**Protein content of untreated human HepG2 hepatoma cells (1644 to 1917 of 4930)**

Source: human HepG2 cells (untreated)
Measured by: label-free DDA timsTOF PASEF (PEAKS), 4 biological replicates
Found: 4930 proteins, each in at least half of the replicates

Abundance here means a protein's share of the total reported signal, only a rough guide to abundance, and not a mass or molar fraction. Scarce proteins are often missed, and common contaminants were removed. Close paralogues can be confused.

1644. NDUFS6, NADH dehydrogenase [ubiquinone] iron-sulfur protein 6, mitochondrial [0.012%]
1645. MRPL15, Large ribosomal subunit protein uL15m [0.012%]
1646. PTPRK, Receptor-type tyrosine-protein phosphatase kappa [0.012%]
1647. NDUFB9, NADH dehydrogenase [ubiquinone] 1 beta subcomplex subunit 9 [0.012%]
1648. ERLIN1, Erlin-1 [0.012%]
1649. GPD1, Glycerol-3-phosphate dehydrogenase [NAD(+)], cytoplasmic [0.012%]
1650. PPP1R12A, Protein phosphatase 1 regulatory subunit 12A [0.012%]
1651. RNF5, E3 ubiquitin-protein ligase RNF5 [0.012%]
1652. SMARCA5, SWI/SNF-related matrix-associated actin-dependent regulator of chromatin subfamily A member 5 [0.012%]
1653. MTX1, Metaxin-1 [0.012%]
1654. NOC4L, Nucleolar complex protein 4 homolog [0.012%]
1655. CRYBG1, Beta/gamma crystallin domain-containing protein 1 [0.012%]
1656. SNTB2, Beta-2-syntrophin [0.012%]
1657. ALDH6A1, Methylmalonate-semialdehyde/malonate-semialdehyde dehydrogenase [acylating], mitochondrial [0.012%]
1658. DPF2, Zinc finger protein ubi-d4 [0.012%]
1659. SCO2, Protein SCO2 homolog, mitochondrial [0.012%]
1660. YY1, Transcriptional repressor protein YY1 [0.012%]
1661. GATD3, Glutamine amidotransferase-like class 1 domain-containing protein 3, mitochondrial [0.012%]
1662. DDX23, Probable ATP-dependent RNA helicase DDX23 [0.012%]
1663. UBXN7, UBX domain-containing protein 7 [0.012%]
1664. VTI1B, Vesicle transport through interaction with t-SNAREs homolog 1B [0.012%]
1665. ARMC1, Armadillo repeat-containing protein 1 [0.012%]
1666. EIF3L, Eukaryotic translation initiation factor 3 subunit L [0.012%]
1667. CDK9, Cyclin-dependent kinase 9 [0.012%]
1668. GGCT, Gamma-glutamylcyclotransferase [0.011%]
1669. MRPS28, Small ribosomal subunit protein bS1m [0.011%]
1670. UFD1, Ubiquitin recognition factor in ER-associated degradation protein 1 [0.011%]
1671. PABPC4, Polyadenylate-binding protein 4 [0.011%]
1672. HNRNPLL, Heterogeneous nuclear ribonucleoprotein L-like [0.011%]
1673. FAHD2A, Oxaloacetate tautomerase FAHD2A, mitochondrial [0.011%]
1674. HPRT1, Hypoxanthine-guanine phosphoribosyltransferase [0.011%]
1675. VWA8, von Willebrand factor A domain-containing protein 8 [0.011%]
1676. PLCG1, 1-phosphatidylinositol 4,5-bisphosphate phosphodiesterase gamma-1 [0.011%]
1677. PAH, Phenylalanine-4-hydroxylase [0.011%]
1678. GALM, Galactose mutarotase [0.011%]
1679. CDK5RAP1, Mitochondrial tRNA methylthiotransferase CDK5RAP1 [0.011%]
1680. ADK, Adenosine kinase [0.011%]
1681. MTAP, S-methyl-5'-thioadenosine phosphorylase [0.011%]
1682. IBA57, Iron-sulfur cluster assembly factor IBA57, mitochondrial [0.011%]
1683. MSI2, RNA-binding protein Musashi homolog 2 [0.011%]
1684. MRPS31, Small ribosomal subunit protein mS31 [0.011%]
1685. ZNF326, DBIRD complex subunit ZNF326 [0.011%]
1686. ZNF512B, Zinc finger protein 512B [0.011%]
1687. IQGAP2, Ras GTPase-activating-like protein IQGAP2 [0.011%]
1688. SDF4, 45 kDa calcium-binding protein [0.011%]
1689. CREBBP, CREB-binding protein [0.011%]
1690. PPIL2, RING-type E3 ubiquitin-protein ligase PPIL2 [0.011%]
1691. RTCA, RNA 3'-terminal phosphate cyclase [0.011%]
1692. CPSF3, Cleavage and polyadenylation specificity factor subunit 3 [0.011%]
1693. TOP2B, DNA topoisomerase 2-beta [0.011%]
1694. TSFM, Elongation factor Ts, mitochondrial [0.011%]
1695. PDXP, Chronophin [0.011%]
1696. TBC1D4, TBC1 domain family member 4 [0.011%]
1697. INTS3, Integrator complex subunit 3 [0.011%]
1698. PAK2, Serine/threonine-protein kinase PAK 2 [0.011%]
1699. GET3, ATPase GET3 [0.011%]
1700. DCTN2, Dynactin subunit 2 [0.011%]
1701. SUN2, SUN domain-containing protein 2 [0.011%]
1702. CSTF1, Cleavage stimulation factor subunit 1 [0.011%]
1703. TLN2, Talin-2 [0.011%]
1704. TSR1, Pre-rRNA-processing protein TSR1 homolog [0.011%]
1705. COPS8, COP9 signalosome complex subunit 8 [0.011%]
1706. HPD, 4-hydroxyphenylpyruvate dioxygenase [0.011%]
1707. RIOX1, Ribosomal oxygenase 1 [0.011%]
1708. DDX10, Probable ATP-dependent RNA helicase DDX10 [0.011%]
1709. SCCPDH, Saccharopine dehydrogenase-like oxidoreductase [0.011%]
1710. ATXN2, Ataxin-2 [0.011%]
1711. TTC1, Tetratricopeptide repeat protein 1 [0.011%]
1712. USP9X, Ubiquitin carboxyl-terminal hydrolase 9X [0.011%]
1713. SSR1, Translocon-associated protein subunit alpha [0.011%]
1714. LRP1, Prolow-density lipoprotein receptor-related protein 1 [0.011%]
1715. STAM, Signal transducing adapter molecule 1 [0.011%]
1716. THEM6, Protein THEM6 [0.011%]
1717. PPL, Periplakin [0.011%]
1718. CIAPIN1, Anamorsin [0.011%]
1719. GIPC1, PDZ domain-containing protein GIPC1 [0.011%]
1720. CPVL, Probable serine carboxypeptidase CPVL [0.011%]
1721. CHP1, Calcineurin B homologous protein 1 [0.011%]
1722. WTAP, Pre-mRNA-splicing regulator WTAP [0.011%]
1723. WDR18, WD repeat-containing protein 18 [0.011%]
1724. FLII, Protein flightless-1 homolog [0.011%]
1725. DHX36, ATP-dependent DNA/RNA helicase DHX36 [0.011%]
1726. FXR1, RNA-binding protein FXR1 [0.011%]
1727. MZT2B, Mitotic-spindle organizing protein 2B [0.011%]
1728. MRPL3, Large ribosomal subunit protein uL3m [0.011%]
1729. LSM12, Protein LSM12 [0.011%]
1730. PTGES2, Prostaglandin E synthase 2 [0.011%]
1731. MTA2, Metastasis-associated protein MTA2 [0.011%]
1732. SKIC8, Superkiller complex protein 8 [0.011%]
1733. OXA1L, Mitochondrial inner membrane protein OXA1L [0.011%]
1734. FNDC3A, Fibronectin type-III domain-containing protein 3A [0.011%]
1735. MRPS14, Small ribosomal subunit protein uS14m [0.011%]
1736. CD2AP, CD2-associated protein [0.011%]
1737. ECPAS, Proteasome adapter and scaffold protein ECM29 [0.011%]
1738. POLRMT, DNA-directed RNA polymerase, mitochondrial [0.011%]
1739. PEPD, Xaa-Pro dipeptidase [0.011%]
1740. SELENBP1, Methanethiol oxidase [0.011%]
1741. SOWAHC, Ankyrin repeat domain-containing protein SOWAHC [0.011%]
1742. NSUN5, 28S rRNA (cytosine-C(5))-methyltransferase [0.011%]
1743. KIF2C, Kinesin-like protein KIF2C [0.011%]
1744. SEC24D, Protein transport protein Sec24D [0.011%]
1745. VIM, Vimentin [0.011%]
1746. RIDA, 2-iminobutanoate/2-iminopropanoate deaminase [0.011%]
1747. ACTN3, Alpha-actinin-3 [0.011%]
1748. NOL10, Nucleolar protein 10 [0.011%]
1749. RNPEP, Aminopeptidase B [0.011%]
1750. EHBP1, EH domain-binding protein 1 [0.011%]
1751. CYRIB, CYFIP-related Rac1 interactor B [0.011%]
1752. PACSIN2, Protein kinase C and casein kinase substrate in neurons protein 2 [0.011%]
1753. PDS5B, Sister chromatid cohesion protein PDS5 homolog B [0.011%]
1754. RRP15, RRP15-like protein [0.011%]
1755. KRR1, KRR1 small subunit processome component homolog [0.011%]
1756. VARS2, Valine--tRNA ligase, mitochondrial [0.011%]
1757. OGT, UDP-N-acetylglucosamine--peptide N-acetylglucosaminyltransferase 110 kDa subunit [0.011%]
1758. CHD8, Chromodomain-helicase-DNA-binding protein 8 [0.011%]
1759. ZNF207, BUB3-interacting and GLEBS motif-containing protein ZNF207 [0.011%]
1760. STX12, Syntaxin-12 [0.011%]
1761. PPP5C, Serine/threonine-protein phosphatase 5 [0.011%]
1762. NUP54, Nucleoporin p54 [0.011%]
1763. FSAF1, 40S small subunit processome assembly factor 1 [0.011%]
1764. TCAF1, TRPM8 channel-associated factor 1 [0.011%]
1765. NCBP3, Nuclear cap-binding protein subunit 3 [0.011%]
1766. GLRX, Glutaredoxin-1 [0.011%]
1767. ALG2, Alpha-1,3/1,6-mannosyltransferase ALG2 [0.011%]
1768. IRGQ, Immunity-related GTPase family Q protein [0.011%]
1769. ARFGAP2, ADP-ribosylation factor GTPase-activating protein 2 [0.011%]
1770. ATP5F1C, ATP synthase F(1) complex subunit gamma, mitochondrial [0.011%]
1771. ATP1B1, Sodium/potassium-transporting ATPase subunit beta-1 [0.011%]
1772. IWS1, Protein IWS1 homolog [0.011%]
1773. WAPL, Wings apart-like protein homolog [0.011%]
1774. RPS19BP1, Active regulator of SIRT1 [0.011%]
1775. SMARCC1, SWI/SNF complex subunit SMARCC1 [0.011%]
1776. EIF3J, Eukaryotic translation initiation factor 3 subunit J [0.011%]
1777. RRP36, Ribosomal RNA processing protein 36 homolog [0.011%]
1778. PPP2R5D, Serine/threonine-protein phosphatase 2A 56 kDa regulatory subunit delta isoform [0.011%]
1779. SHMT1, Serine hydroxymethyltransferase, cytosolic [0.011%]
1780. VBP1, Prefoldin subunit 3 [0.011%]
1781. MFF, Mitochondrial fission factor [0.011%]
1782. PHF3, PHD finger protein 3 [0.011%]
1783. FKBP1A, Peptidyl-prolyl cis-trans isomerase FKBP1A [0.011%]
1784. HGD, Homogentisate 1,2-dioxygenase [0.011%]
1785. PRRC2C, Protein PRRC2C [0.011%]
1786. PPP1R14B, Protein phosphatase 1 regulatory subunit 14B [0.011%]
1787. RAB11B, Ras-related protein Rab-11B [0.011%]
1788. PPWD1, Peptidylprolyl isomerase domain and WD repeat-containing protein 1 [0.011%]
1789. GPHN, Gephyrin [0.011%]
1790. COPS7B, COP9 signalosome complex subunit 7b [0.011%]
1791. PPIL1, Peptidyl-prolyl cis-trans isomerase-like 1 [0.011%]
1792. AFG3L2, Mitochondrial inner membrane m-AAA protease component AFG3L2 [0.011%]
1793. SNX1, Sorting nexin-1 [0.011%]
1794. RAB14, Ras-related protein Rab-14 [0.011%]
1795. MRPS2, Small ribosomal subunit protein uS2m [0.011%]
1796. UFL1, E3 UFM1-protein ligase 1 [0.011%]
1797. CYB5B, Cytochrome b5 type B [0.011%]
1798. ASL, Argininosuccinate lyase [0.011%]
1799. DDX28, Probable ATP-dependent RNA helicase DDX28 [0.011%]
1800. DBR1, Lariat debranching enzyme [0.011%]
1801. ALDH9A1, 4-trimethylaminobutyraldehyde dehydrogenase [0.011%]
1802. EPHA2, Ephrin type-A receptor 2 [0.011%]
1803. NAGPA, N-acetylglucosamine-1-phosphodiester alpha-N-acetylglucosaminidase [0.011%]
1804. OSBPL3, Oxysterol-binding protein-related protein 3 [0.011%]
1805. PDCD11, Protein RRP5 homolog [0.011%]
1806. UHRF1, E3 ubiquitin-protein ligase UHRF1 [0.01%]
1807. BAZ1B, Tyrosine-protein kinase BAZ1B [0.01%]
1808. UIMC1, BRCA1-A complex subunit RAP80 [0.01%]
1809. ARHGAP1, Rho GTPase-activating protein 1 [0.01%]
1810. ERP44, Endoplasmic reticulum resident protein 44 [0.01%]
1811. SEC24B, Protein transport protein Sec24B [0.01%]
1812. NFU1, NFU1 iron-sulfur cluster scaffold homolog, mitochondrial [0.01%]
1813. STX18, Syntaxin-18 [0.01%]
1814. SEPTIN7, Septin-7 [0.01%]
1815. GNL1, Guanine nucleotide-binding protein-like 1 [0.01%]
1816. HS2ST1, Heparan sulfate 2-O-sulfotransferase 1 [0.01%]
1817. KLC1, Kinesin light chain 1 [0.01%]
1818. NADK2, NAD kinase 2, mitochondrial [0.01%]
1819. COX6C, Cytochrome c oxidase subunit 6C [0.01%]
1820. EEF1E1, Eukaryotic translation elongation factor 1 epsilon-1 [0.01%]
1821. GCC1, GRIP and coiled-coil domain-containing protein 1 [0.01%]
1822. MORF4L1, Mortality factor 4-like protein 1 [0.01%]
1823. NUFIP2, FMR1-interacting protein NUFIP2 [0.01%]
1824. ATP6V1D, V-type proton ATPase subunit D [0.01%]
1825. PDLIM7, PDZ and LIM domain protein 7 [0.01%]
1826. API5, Apoptosis inhibitor 5 [0.01%]
1827. EPS15, Epidermal growth factor receptor substrate 15 [0.01%]
1828. PEX14, Peroxisomal membrane protein PEX14 [0.01%]
1829. TMX2, Thioredoxin-related transmembrane protein 2 [0.01%]
1830. RPF2, Ribosome production factor 2 homolog [0.01%]
1831. PGLS, 6-phosphogluconolactonase [0.01%]
1832. CCDC12, Coiled-coil domain-containing protein 12 [0.01%]
1833. ATP6V0A1, V-type proton ATPase 116 kDa subunit a 1 [0.01%]
1834. YARS1, Tyrosine--tRNA ligase, cytoplasmic [0.01%]
1835. RIOK1, Serine/threonine-protein kinase RIO1 [0.01%]
1836. HNMT, Histamine N-methyltransferase [0.01%]
1837. SLC30A7, Zinc transporter 7 [0.01%]
1838. LDAH, Lipid droplet-associated hydrolase [0.01%]
1839. PCM1, Pericentriolar material 1 protein [0.01%]
1840. PSMD12, 26S proteasome non-ATPase regulatory subunit 12 [0.01%]
1841. CETN2, Centrin-2 [0.01%]
1842. RCC1L, RCC1-like G exchanging factor-like protein [0.01%]
1843. PIN4, Peptidyl-prolyl cis-trans isomerase NIMA-interacting 4 [0.01%]
1844. GNL2, Nucleolar GTP-binding protein 2 [0.01%]
1845. SULT1A1, Sulfotransferase 1A1 [0.01%]
1846. CEMIP2, Cell surface hyaluronidase CEMIP2 [0.01%]
1847. EMD, Emerin [0.01%]
1848. PALM2AKAP2, PALM2-AKAP2 fusion protein [0.01%]
1849. SLC16A1, Monocarboxylate transporter 1 [0.01%]
1850. LSM14A, Protein LSM14 homolog A [0.01%]
1851. UBR7, Putative E3 ubiquitin-protein ligase UBR7 [0.01%]
1852. CNPY3, Protein canopy homolog 3 [0.01%]
1853. PECR, Peroxisomal trans-2-enoyl-CoA reductase [0.01%]
1854. ABCC2, ATP-binding cassette sub-family C member 2 [0.01%]
1855. CSTF3, Cleavage stimulation factor subunit 3 [0.01%]
1856. SLK, STE20-like serine/threonine-protein kinase [0.01%]
1857. DCAF11, DDB1- and CUL4-associated factor 11 [0.01%]
1858. MARS2, Methionine--tRNA ligase, mitochondrial [0.01%]
1859. BABAM1, BRISC and BRCA1-A complex member 1 [0.01%]
1860. IDI1, Isopentenyl-diphosphate Delta-isomerase 1 [0.01%]
1861. CLU, Clusterin [0.01%]
1862. PPP1R11, E3 ubiquitin-protein ligase PPP1R11 [0.01%]
1863. RO60, RNA-binding protein RO60 [0.01%]
1864. CNOT3, CCR4-NOT transcription complex subunit 3 [0.01%]
1865. ERLEC1, Endoplasmic reticulum lectin 1 [0.01%]
1866. THOC5, THO complex subunit 5 [0.01%]
1867. PUM2, Pumilio homolog 2 [0.01%]
1868. EHMT2, Histone-lysine N-methyltransferase EHMT2 [0.01%]
1869. CTPS1, CTP synthase 1 [0.01%]
1870. RHOT2, Mitochondrial Rho GTPase 2 [0.01%]
1871. MAPK14, Mitogen-activated protein kinase 14 [0.01%]
1872. PGM1, Phosphoglucomutase-1 [0.01%]
1873. PRKCA, Protein kinase C alpha type [0.01%]
1874. OVCA2, Esterase OVCA2 [0.01%]
1875. MRPS5, Small ribosomal subunit protein uS5m [0.01%]
1876. USP7, Ubiquitin carboxyl-terminal hydrolase 7 [0.01%]
1877. NOA1, Nitric oxide-associated protein 1 [0.01%]
1878. GOLM2, Protein GOLM2 [0.01%]
1879. TRMT10C, tRNA methyltransferase 10 homolog C [0.01%]
1880. PCCB, Propionyl-CoA carboxylase beta chain, mitochondrial [0.01%]
1881. CBX4, E3 SUMO-protein ligase CBX4 [0.01%]
1882. MMUT, Methylmalonyl-CoA mutase, mitochondrial [0.01%]
1883. GGCX, Vitamin K-dependent gamma-carboxylase [0.01%]
1884. PFDN4, Prefoldin subunit 4 [0.01%]
1885. AIP, AH receptor-interacting protein [0.01%]
1886. RAB21, Ras-related protein Rab-21 [0.01%]
1887. MBLAC2, Acyl-coenzyme A thioesterase MBLAC2 [0.01%]
1888. FBXO2, F-box only protein 2 [0.01%]
1889. MYO1B, Unconventional myosin-Ib [0.01%]
1890. EIF1, Eukaryotic translation initiation factor 1 [0.01%]
1891. SNX4, Sorting nexin-4 [0.01%]
1892. EEF2K, Eukaryotic elongation factor 2 kinase [0.0099%]
1893. HTATSF1, 17S U2 SnRNP complex component HTATSF1 [0.0099%]
1894. RBM19, Probable RNA-binding protein 19 [0.0099%]
1895. DDB2, DNA damage-binding protein 2 [0.0099%]
1896. RPS27, Small ribosomal subunit protein eS27 [0.0099%]
1897. DMAP1, DNA methyltransferase 1-associated protein 1 [0.0099%]
1898. MRPS25, Small ribosomal subunit protein mS25 [0.0099%]
1899. ZCCHC8, Zinc finger CCHC domain-containing protein 8 [0.0099%]
1900. RNF40, E3 ubiquitin-protein ligase BRE1B [0.0099%]
1901. TWF1, Twinfilin-1 [0.0099%]
1902. UQCRQ, Cytochrome b-c1 complex subunit 8 [0.0099%]
1903. SMARCC2, SWI/SNF complex subunit SMARCC2 [0.0099%]
1904. TPX2, Targeting protein for Xklp2 [0.0099%]
1905. NFXL1, NF-X1-type zinc finger protein NFXL1 [0.0099%]
1906. MTUS1, Microtubule-associated tumor suppressor 1 [0.0099%]
1907. PQBP1, Polyglutamine-binding protein 1 [0.0099%]
1908. DENR, Density-regulated protein [0.0099%]
1909. PTRH2, Peptidyl-tRNA hydrolase 2, mitochondrial [0.0099%]
1910. NUBP2, Cytosolic Fe-S cluster assembly factor NUBP2 [0.0099%]
1911. BRD4, Bromodomain-containing protein 4 [0.0098%]
1912. MGST1, Microsomal glutathione S-transferase 1 [0.0098%]
1913. FKBP2, Peptidyl-prolyl cis-trans isomerase FKBP2 [0.0098%]
1914. COASY, Bifunctional coenzyme A synthase [0.0098%]
1915. WDFY1, WD repeat and FYVE domain-containing protein 1 [0.0098%]
1916. COL7A1, Collagen alpha-1(VII) chain [0.0098%]
1917. HSPBP1, Hsp70-binding protein 1 [0.0098%]